Proteome of TP53-knockout human RPTEC/TERT1 renal proximal tubule epithelial cells [1-199 of 3995]

RPTEC/TERT1 is a human proximal tubule epithelial cell line immortalized with telomerase (hTERT). This line carries a doxycycline-inducible Cas9, and TP53 was disrupted by CRISPR editing, with Nutlin-3 used to select cells lacking p53. It serves as the background line for folliculin (FLCN) knockouts used to model Birt–Hogg–Dubé syndrome, an inherited predisposition to kidney tumours. Whole-cell lysates were separated by SDS-PAGE, cut into bands and digested with trypsin in the gel before mass spectrometry.

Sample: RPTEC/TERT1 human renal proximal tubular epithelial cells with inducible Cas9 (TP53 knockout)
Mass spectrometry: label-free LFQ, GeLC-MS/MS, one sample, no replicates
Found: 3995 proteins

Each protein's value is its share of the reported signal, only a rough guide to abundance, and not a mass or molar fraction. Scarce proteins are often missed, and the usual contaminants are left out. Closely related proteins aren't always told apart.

ACTB (Actin, cytoplasmic 1): 7.3%; VIM (Vimentin): 4.7%; MYH9/ACIN1/MYH8/… (Myosin-9): 3.2%; FLNA (Filamin-A): 1.9%; ENO1 (Alpha-enolase): 1.8%; GAPDH/GAPDHS (Glyceraldehyde-3-phosphate dehydrogenase): 1.6%; ANXA2/ANXA2P2 (Annexin A2): 1.5%; TUBA1B/TUBAL3/TUBA4B (Tubulin alpha-1B chain): 1.5%; HSP90AB1/HSP90AB3P (Heat shock protein HSP 90-beta): 1.4%.
PKM/PKLR (Pyruvate kinase PKM): 1.4%; H2AC14/H2AC12/H2AJ/… (Histone H2A type 1-J): 1.4%; PLEC (Plectin): 1.3%; TUBB4B (Tubulin beta-4B chain): 1.2%; AHNAK (Neuroblast differentiation-associated protein AHNAK): 1.2%; ACTN4 (Alpha-actinin-4): 1.2%; HSPA8 (Heat shock cognate 71 kDa protein): 1.1%; EEF1A1/EEF1A1P5 (Elongation factor 1-alpha 1): 0.93%; H2BC9/H2BC18/H2BC14/… (Histone H2B type 1-H): 0.86%.
LDHA/LDHAL6A (L-lactate dehydrogenase A chain): 0.78%; PPIA/PPIAL4F/PPIAL4C/… (Peptidyl-prolyl cis-trans isomerase A): 0.73%; ALDOA/ALDOB (Fructose-bisphosphate aldolase A): 0.68%; TPI1 (Triosephosphate isomerase): 0.67%; EEF2 (Elongation factor 2): 0.66%; HSP90B1/HSP90B2P (Endoplasmin): 0.56%; FLNB (Filamin-B): 0.54%; H4C1 (Histone H4): 0.52%; KRT8/KRT84 (Keratin, type II cytoskeletal 8): 0.51%.
MYL6 (Myosin light polypeptide 6): 0.51%; LGALS1 (Galectin-1): 0.49%; TPM4 (Tropomyosin alpha-4 chain): 0.48%; ACTN1 (Alpha-actinin-1): 0.46%; YWHAZ (14-3-3 protein zeta/delta): 0.45%; PFN1 (Profilin-1): 0.45%; CFL1 (Cofilin-1): 0.45%; MSN (Moesin): 0.44%; PGK1 (Phosphoglycerate kinase 1): 0.41%.
H3C15/H3-3A/H3C1/… (Histone H3.2): 0.39%; TLN1 (Talin-1): 0.38%; HSP90AA1/HSP90AA2P/HSP90AA5P/… (Heat shock protein HSP 90-alpha): 0.38%; TAGLN2 (Transgelin-2): 0.37%; HNRNPA1 (Heterogeneous nuclear ribonucleoprotein A1): 0.37%; VCL (Vinculin): 0.37%; HSPA5 (Endoplasmic reticulum chaperone BiP): 0.35%; TUBB/TUBB8B (Tubulin beta chain): 0.35%; HNRNPA2B1 (Heterogeneous nuclear ribonucleoproteins A2/B1): 0.35%.
HSPD1 (60 kDa heat shock protein, mitochondrial): 0.33%; PRDX1 (Peroxiredoxin-1): 0.31%; ANXA5 (Annexin A5): 0.3%; ANXA1 (Annexin A1): 0.3%; LDHB (L-lactate dehydrogenase B chain): 0.3%; CLTC/CLTCL1 (Clathrin heavy chain 1): 0.29%; PDIA3 (Protein disulfide-isomerase A3): 0.29%; LMNA (Prelamin-A/C): 0.26%; AKR1B1 (Aldo-keto reductase family 1 member B1): 0.25%.
GSTP1 (Glutathione S-transferase P): 0.25%; HNRNPK (Heterogeneous nuclear ribonucleoprotein K): 0.25%; TKT (Transketolase): 0.25%; NCL (Nucleolin): 0.25%; SPTAN1 (Spectrin alpha chain, non-erythrocytic 1): 0.24%; SPTBN1 (Spectrin beta chain, non-erythrocytic 1): 0.23%; ITGB1 (Integrin beta-1): 0.23%; HMGB1 (High mobility group protein B1): 0.23%; P4HB (Protein disulfide-isomerase): 0.23%.
TPM1 (Tropomyosin alpha-1 chain): 0.23%; EIF4A1 (Eukaryotic initiation factor 4A-I): 0.22%; EZR (Ezrin): 0.22%; PGAM1/PGAM4/PGAM2 (Phosphoglycerate mutase 1): 0.22%; HNRNPU (Heterogeneous nuclear ribonucleoprotein U): 0.22%; AKAP12 (A-kinase anchor protein 12): 0.22%; NPM1 (Nucleophosmin): 0.22%; PFKP (ATP-dependent 6-phosphofructokinase, platelet type): 0.21%; CALR (Calreticulin): 0.21%.
DYNC1H1 (Cytoplasmic dynein 1 heavy chain 1): 0.2%; IQGAP1 (Ras GTPase-activating-like protein IQGAP1): 0.2%; S100A6 (Protein S100-A6): 0.2%; CLIC1 (Chloride intracellular channel protein 1): 0.19%; RPSA (Small ribosomal subunit protein uS2): 0.19%; KRT18 (Keratin, type I cytoskeletal 18): 0.18%; WDR1 (WD repeat-containing protein 1): 0.18%; HSPB1 (Heat shock protein beta-1): 0.18%; RPS3A (Small ribosomal subunit protein eS1): 0.18%.
ATP5F1A (ATP synthase F(1) complex subunit alpha, mitochondrial): 0.18%; MYOF/ACAT1 (Myoferlin): 0.18%; H1-4/H1-6 (Histone H1.4): 0.18%; VCP (Transitional endoplasmic reticulum ATPase): 0.17%; CSE1L (Exportin-2): 0.17%; RPS27A/UBB/UBC (Ubiquitin-ribosomal protein eS31 fusion protein): 0.17%; ATP5F1B (ATP synthase F(1) complex subunit beta, mitochondrial): 0.17%; NME2 (Nucleoside diphosphate kinase B): 0.16%; MVP (Major vault protein): 0.16%.
CALD1/PPFIA2/PPFIA1 (Caldesmon): 0.16%; MYL12A/MYL12B/MYL9 (Myosin regulatory light chain 12A): 0.15%; TPM3 (Tropomyosin alpha-3 chain): 0.15%; FASN (Fatty acid synthase): 0.15%; PDIA4 (Protein disulfide-isomerase A4): 0.15%; YWHAE (14-3-3 protein epsilon): 0.15%; SFPQ (Splicing factor, proline- and glutamine-rich): 0.14%; ANXA3 (Annexin A3): 0.14%; GANAB (Neutral alpha-glucosidase AB): 0.14%.
CAP1 (Adenylyl cyclase-associated protein 1): 0.14%; XRCC5 (X-ray repair cross-complementing protein 5): 0.14%; CCT3 (T-complex protein 1 subunit gamma): 0.14%; HNRNPA3 (Heterogeneous nuclear ribonucleoprotein A3): 0.13%; EIF5A/EIF5AL1/EIF5A2 (Eukaryotic translation initiation factor 5A-1): 0.13%; RPS19 (Small ribosomal subunit protein eS19): 0.13%; TNNC2 (Troponin C, skeletal muscle): 0.13%; ACLY (ATP-citrate synthase): 0.13%; HNRNPM (Heterogeneous nuclear ribonucleoprotein M): 0.13%.
CCT8 (T-complex protein 1 subunit theta): 0.13%; UBA1 (Ubiquitin-like modifier-activating enzyme 1): 0.12%; GSN/DNAI7 (Gelsolin): 0.12%; HSPA1B/HSPA1A (Heat shock 70 kDa protein 1B): 0.12%; ANXA6 (Annexin A6): 0.12%; RAN (GTP-binding nuclear protein Ran): 0.12%; ARHGDIA (Rho GDP-dissociation inhibitor 1): 0.12%; PSMD2 (26S proteasome non-ATPase regulatory subunit 2): 0.12%; RPS18 (Small ribosomal subunit protein uS13): 0.12%.
PPIB (Peptidyl-prolyl cis-trans isomerase B): 0.12%; PDIA6 (Protein disulfide-isomerase A6): 0.12%; PRKDC (DNA-dependent protein kinase catalytic subunit): 0.12%; CCT2 (T-complex protein 1 subunit beta): 0.12%; HNRNPD (Heterogeneous nuclear ribonucleoprotein D0): 0.12%; UCHL1 (Ubiquitin carboxyl-terminal hydrolase isozyme L1): 0.12%; FSCN1 (Fascin): 0.12%; CCN1 (CCN family member 1): 0.12%; TCP1 (T-complex protein 1 subunit alpha): 0.12%.
HLA-A (HLA class I histocompatibility antigen, A alpha chain): 0.12%; RPS3 (Small ribosomal subunit protein uS3): 0.11%; GPI (Glucose-6-phosphate isomerase): 0.11%; XRCC6 (X-ray repair cross-complementing protein 6): 0.11%; RPS13 (Small ribosomal subunit protein uS15): 0.11%; HNRNPH1 (Heterogeneous nuclear ribonucleoprotein H): 0.11%; PCBP1 (Poly(rC)-binding protein 1): 0.11%; H1-5 (Histone H1.5): 0.11%; YWHAB (14-3-3 protein beta/alpha): 0.11%.
RPS11 (Small ribosomal subunit protein uS17): 0.11%; EEF1G (Elongation factor 1-gamma): 0.11%; FHL2 (Four and a half LIM domains protein 2): 0.11%; RPS12 (Small ribosomal subunit protein eS12): 0.11%; YWHAQ (14-3-3 protein theta): 0.11%; RACK1 (Small ribosomal subunit protein RACK1): 0.11%; TALDO1 (Transaldolase): 0.1%; KPNB1 (Importin subunit beta-1): 0.1%; RPL12 (Large ribosomal subunit protein uL11): 0.1%.
YBX1 (Y-box-binding protein 1): 0.1%; PABPC1/PABPC3/PABPC5 (Polyadenylate-binding protein 1): 0.1%; RPL5 (Large ribosomal subunit protein uL18): 0.1%; RPL4 (Large ribosomal subunit protein uL4): 0.1%; ILF3 (Interleukin enhancer-binding factor 3): 0.1%; GLS (Glutaminase kidney isoform, mitochondrial): 0.1%; VDAC1 (Non-selective voltage-gated ion channel VDAC1): 0.099%; PDCD6IP (Programmed cell death 6-interacting protein): 0.099%; CAPG (Macrophage-capping protein): 0.099%.
HNRNPC (Heterogeneous nuclear ribonucleoproteins C1/C2): 0.099%; HSPA9 (Stress-70 protein, mitochondrial): 0.099%; MTHFD1 (C-1-tetrahydrofolate synthase, cytoplasmic): 0.098%; GDI2 (Rab GDP dissociation inhibitor beta): 0.098%; RPS20 (Small ribosomal subunit protein uS10): 0.097%; CCT5 (T-complex protein 1 subunit epsilon): 0.096%; TUBB8 (Tubulin beta-8 chain): 0.096%; MATR3 (Matrin-3): 0.096%; CNDP2 (Cytosolic non-specific dipeptidase): 0.096%.
CCT7 (T-complex protein 1 subunit eta): 0.095%; CCT6A (T-complex protein 1 subunit zeta): 0.095%; EIF4G1/C7orf57 (Eukaryotic translation initiation factor 4 gamma 1): 0.094%; EEF1D (Elongation factor 1-delta): 0.093%; RPL10A (Large ribosomal subunit protein uL1): 0.093%; H2BC17/H2BC21/H2BC3/… (Histone H2B type 1-O): 0.092%; HNRNPL (Heterogeneous nuclear ribonucleoprotein L): 0.092%; MIF (Macrophage migration inhibitory factor): 0.091%; HSPE1 (10 kDa heat shock protein, mitochondrial): 0.09%.
RPL7 (Large ribosomal subunit protein uL30): 0.088%; CNN2 (Calponin-2): 0.088%; S100A11 (Protein S100-A11): 0.087%; S100A10 (Protein S100-A10): 0.087%; PARK7 (Parkinson disease protein 7): 0.087%; NONO (Non-POU domain-containing octamer-binding protein): 0.086%; MAP4 (Microtubule-associated protein 4): 0.085%; CTSD (Cathepsin D): 0.085%; DDX17 (Probable ATP-dependent RNA helicase DDX17): 0.085%.
LMNB1 (Lamin-B1): 0.084%; PARP1 (Poly [ADP-ribose] polymerase 1): 0.083%; CCT4 (T-complex protein 1 subunit delta): 0.083%; DPYSL3/DPYS/DPYSL4 (Dihydropyrimidinase-related protein 3): 0.083%; RPLP0/RPLP0P6 (Large ribosomal subunit protein uL10): 0.083%; RPL7A (Large ribosomal subunit protein eL8): 0.083%; ACTR3/ACTR3B/ACTR3C (Actin-related protein 3): 0.082%; TGM2 (Protein-glutamine gamma-glutamyltransferase 2): 0.082%; RPS8 (Small ribosomal subunit protein eS8): 0.08%.
H2AC6/H2AC25/H2AC4 (Histone H2A type 1-C): 0.08%; RPS4X (Small ribosomal subunit protein eS4, X isoform): 0.08%; YWHAG (14-3-3 protein gamma): 0.079%; EIF3A (Eukaryotic translation initiation factor 3 subunit A): 0.077%; GLUD1 (Glutamate dehydrogenase 1, mitochondrial): 0.077%; SLC25A5/SLC25A31 (ADP/ATP translocase 2): 0.077%; PDLIM7 (PDZ and LIM domain protein 7): 0.077%; CD44 (CD44 antigen): 0.076%; KHSRP (Far upstream element-binding protein 2): 0.076%.
KTN1 (Kinectin): 0.076%.

The most abundant proteins are cytoskeletal (actin, vimentin, non-muscle myosin-9, filamin A, plectin) or glycolytic (enolase, GAPDH, pyruvate kinase M, lactate dehydrogenase A, aldolase, triosephosphate isomerase), which is typical of a cultured cell line. Keratin 8 points to the cells' epithelial origin, while the high vimentin reflects the partly mesenchymal character that tubular cells often take on in culture.